## Bos taurus Mitochondrial pyruvate carrier (MPC2)

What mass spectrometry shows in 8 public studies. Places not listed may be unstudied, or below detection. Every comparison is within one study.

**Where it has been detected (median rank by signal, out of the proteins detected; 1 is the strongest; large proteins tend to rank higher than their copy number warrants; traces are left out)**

  kidney; rank 650 of 5200 (1 study)
  sperm; rank 420 of 1700 (3 studies, 360 to 570)
  granulosa cells; rank 640 of 4100 (1 study)
  myoblasts; rank 1800 of 4800 (1 study)
  anterior pituitary; rank 2100 of 3800 (1 study)

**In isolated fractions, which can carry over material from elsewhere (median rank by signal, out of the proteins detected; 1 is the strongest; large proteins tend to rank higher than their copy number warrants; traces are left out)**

  heart, mitochondria; rank 160 of 3500 (1 study)